Title: EIF2S2 (Eukaryotic translation initiation factor 2 subunit 2), Oryctolagus cuniculus

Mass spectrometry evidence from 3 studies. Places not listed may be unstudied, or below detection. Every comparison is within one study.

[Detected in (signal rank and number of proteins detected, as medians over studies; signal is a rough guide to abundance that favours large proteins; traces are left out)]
* heart left ventricle	rank 750 of 4300 (1 study)
* adipose-derived mesenchymal stem cells	rank 540 of 1800 (1 study)
* liver	rank 490 of 1100 (1 study)
* liver (Oryctolagus cuniculus with Rabbit haemorrhagic disease virus)	rank 580 of 1200 (1 study)